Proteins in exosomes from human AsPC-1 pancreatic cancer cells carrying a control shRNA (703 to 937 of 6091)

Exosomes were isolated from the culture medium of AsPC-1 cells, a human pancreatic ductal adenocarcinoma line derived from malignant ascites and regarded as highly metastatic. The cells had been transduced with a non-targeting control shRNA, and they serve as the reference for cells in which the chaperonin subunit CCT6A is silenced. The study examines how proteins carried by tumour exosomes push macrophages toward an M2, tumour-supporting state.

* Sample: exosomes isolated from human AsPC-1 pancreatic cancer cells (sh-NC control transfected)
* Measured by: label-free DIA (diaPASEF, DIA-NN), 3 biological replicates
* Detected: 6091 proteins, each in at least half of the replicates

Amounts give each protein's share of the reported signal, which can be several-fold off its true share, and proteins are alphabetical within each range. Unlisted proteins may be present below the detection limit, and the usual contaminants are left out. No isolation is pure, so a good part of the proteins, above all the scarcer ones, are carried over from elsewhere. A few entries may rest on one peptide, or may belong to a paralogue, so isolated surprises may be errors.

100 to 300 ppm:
gene,usual location
ABRACL,
ACO1,cytoplasm and cytosol
ACP1,cytoplasm
ADGRE5,cell membrane and secreted
ADK,nucleus and cytoplasm
ADSS2,cytoplasm and mitochondrion
AIMP1,nucleus and cytoplasm
ALDH9A1,cytoplasm and cytosol
ALDOC,
ANO6,cell membrane
ANP32A,nucleus and cytoplasm
ANXA3,
AP2B1,cell membrane and membrane
AP3D1,cytoplasm and Golgi
AP3M1,Golgi and cytoplasmic vesicle membrane
APLP2,cell membrane and nucleus
ARHGEF1,cytoplasm and membrane
ARL8B,late endosome membrane and lysosome
ARPC5L,cytoplasm and cytoskeleton
ATP6V1B2,apical cell membrane and melanosome
BABAM2,cytoplasm and nucleus
BCAP31,endoplasmic reticulum
BCAT2,mitochondrion
BLVRA,cytoplasm and cytosol
BRD2,nucleus and chromosome
BROX,nucleus
BST1,cell membrane
BZW1,
C16orf54,membrane
C5AR1,cell membrane and cytoplasmic vesicle
CAT,peroxisome
CBX5,nucleus and chromosome
CCDC50,cytoplasm
CCL20,secreted
CDC37,cytoplasm
CDK11B,cytoplasm and nucleus
CEP55,cytoplasm and cytoskeleton
CES1,endoplasmic reticulum and cytoplasm
CKB,cytoplasm and cytosol
COL6A1,secreted and extracellular space
COPG1,cytoplasm and Golgi
CORO1C,cell membrane and cell projection
CPA1,secreted
CPNE3,nucleus and cytoplasm
CRKL,
CRYZ,cytoplasm
CS,mitochondrion
CSNK2B,nucleus
CTSB,lysosome and melanosome
CTSL,lysosome and apical cell membrane
CYBB,cell membrane
CYFIP1,cytoplasm and perinuclear region
DDI2,cytoplasm and cytosol
DDOST,endoplasmic reticulum
DDX1,nucleus and cytoplasm
DDX19A,cytoplasm and nucleus
DDX21,nucleus and nucleolus
DDX6,cytoplasm and p-body
DIP2B,cell projection and dendrite
DMBT1,secreted
DNAJB4,cytoplasm and cell membrane
DNAJC8,nucleus
DYNC1LI1,cytoplasm and chromosome
EEF1B2,
EFCAB5,
EIF2B3,cytoplasm and cytosol
EIF4E,cytoplasm and p-body
EIF4H,cytoplasm and perinuclear region
EIF5,cytoplasm
ELAVL1,cytoplasm and nucleus
ELOB,nucleus
ELOC,nucleus
EMILIN2,secreted and extracellular space
ERP29,endoplasmic reticulum and melanosome
ETNPPL,mitochondrion
F13A1,cytoplasm and secreted
FARSA,cytoplasm
FARSB,cytoplasm
FEN1,nucleus and nucleolus
FKBP2,endoplasmic reticulum
FLNB,cytoplasm and cell cortex
FSCN1,cytoplasm and cytosol
FTH1,cytoplasm and lysosome
G3BP2,cytoplasm and stress granule
GANAB,endoplasmic reticulum and Golgi
GCA,cytoplasm and cytoplasmic granule membrane
GNAS,cell membrane
GNB4,
GOLGA7,Golgi
GPI,cytoplasm and secreted
HABP2,secreted
HCLS1,membrane and cytoplasm
HDLBP,cytoplasm and nucleus
HEXB,lysosome and cytoplasmic vesicle
HGFAC,secreted
HMGA1,nucleus and chromosome
HMGN2,nucleus and cytoplasm
HNRNPH1,nucleus and nucleoplasm
HNRNPUL1,nucleus
HNRNPUL2,nucleus
HPCAL1,membrane
HYOU1,endoplasmic reticulum
IDE,cytoplasm and cytosol
IFITM3,cell membrane and late endosome membrane
IFRD1,
IGF1,secreted
IL1B,cytoplasm and cytosol
ILK,cell junction and focal adhesion
INPP5D,cytoplasm and cell membrane
ITGB3,cell membrane and cell projection
ITGB5,cell membrane
ITGB7,cell membrane
LAMTOR2,late endosome membrane and lysosome
LAP3,cytoplasm
LGALS3BP,secreted and extracellular space
LIMS1,cell junction and focal adhesion
LMAN2,endoplasmic reticulum and Golgi
LMNB1,nucleus
LRP1,cell membrane and membrane
LUC7L,
LUC7L3,nucleus
LYPLA2,cytoplasm
M6PR,lysosome
MAP2K1,cytoplasm and cytoskeleton
MAPK1,cytoplasm and cytoskeleton
MAPK3,cytoplasm and nucleus
MAT2A,
MBNL1,nucleus and cytoplasm
MCM5,nucleus and chromosome
MCM7,nucleus and chromosome
MEMO1,
MKRN1,
MMP9,secreted and extracellular space
MTA2,nucleus
MTREX,nucleus and nucleoplasm
MUC5AC,secreted
MYO1F,
MYO1G,cell membrane and cell projection
NAP1L4,nucleus and cytoplasm
NCSTN,membrane and cytoplasmic vesicle membrane
NPC2,secreted and endoplasmic reticulum
NPTN,cell membrane and postsynaptic density
NT5E,cell membrane
NUCB1,Golgi and cytoplasm
NUDC,cytoplasm and cytoskeleton
NUDT21,nucleus and cytoplasm
OXSR1,cytoplasm
PAICS,
PAK2,cytoplasm and nucleus
PAK3,cytoplasm
PDIA6,endoplasmic reticulum and cell membrane
PFKP,cytoplasm
PGM1,cytoplasm
PIP4K2A,cell membrane and nucleus
PITPNM3,endomembrane system
PLAUR,cell membrane and cell projection
PLXNB2,cell membrane
PMM2,cytoplasm
PPIE,nucleus
PPIH,nucleus and cytoplasm
PPP2CA,cytoplasm and nucleus
PRDX2,cytoplasm
PREP,cytoplasm
PRTN3,cytoplasmic granule and secreted
PSMA3,cytoplasm and nucleus
PSMA5,cytoplasm and nucleus
PSMB4,cytoplasm and nucleus
PSMC4,cytoplasm and nucleus
PSMC6,cytoplasm and nucleus
PSMD12,
PSMD13,
PSMD6,
PTPRJ,cell membrane and cell projection
PWP1,nucleus and nucleolus
PXK,cytoplasm and cell membrane
PYGL,cytoplasm and cytosol
RAB18,endoplasmic reticulum and Golgi
RALB,cell membrane and midbody
RBBP7,nucleus
RBM3,nucleus and cytoplasm
RBPJ,nucleus and cytoplasm
RNH1,cytoplasm and nucleus
RPF2,nucleus and nucleolus
RPS21,cytoplasm and cytosol
RSU1,
SAMHD1,nucleus and chromosome
SART3,nucleus and nucleoplasm
SCARB2,lysosome
SEPTIN7,cytoplasm and chromosome
SEPTIN9,cytoplasm and cytoskeleton
SERPINA3,secreted
SF3B3,nucleus
SKIC8,nucleus and cytoplasm
SLC25A3,mitochondrion
SLC2A5,apical cell membrane and cell membrane
SLC6A6,cell membrane
SMARCA1,nucleus and chromosome
SNRNP200,nucleus
SNRPB,cytoplasm and cytosol
SOD1,cytoplasm and nucleus
SPN,membrane and cell projection
SRGAP2,cell membrane and cell projection
SRP68,cytoplasm and nucleus
SRRM1,nucleus
SRRT,nucleus and nucleoplasm
STK10,cell membrane
STK24,
STRAP,cytoplasm and nucleus
STX7,early endosome membrane
STXBP2,
STXBP3,cytoplasm and cytosol
TAOK3,cytoplasm and cell membrane
TARS1,cytoplasm
TCHH,
TIMP3,secreted and extracellular space
TOP2A,cytoplasm and nucleus
TPP2,cytoplasm and nucleus
TSPAN14,cell membrane
TUBB1,cytoplasm and cytoskeleton
UAP1L1,
UBE2NL,
UBE2V1,nucleus
UBE2V2,
UBTF,nucleus and nucleolus
USP14,cytoplasm and cell membrane
USP5,cytoplasm and stress granule
VAT1,cytoplasm and mitochondrion
VPS26A,cytoplasm and endosome membrane
VPS28,cell membrane and late endosome membrane
WDR82,nucleus and chromosome
WIPF1,cytoplasmic vesicle and cytoplasm
XPNPEP1,cytoplasm and cytosol
XRCC5,nucleus and nucleolus
ZRANB2,nucleus
ZYX,cytoplasm and cytoskeleton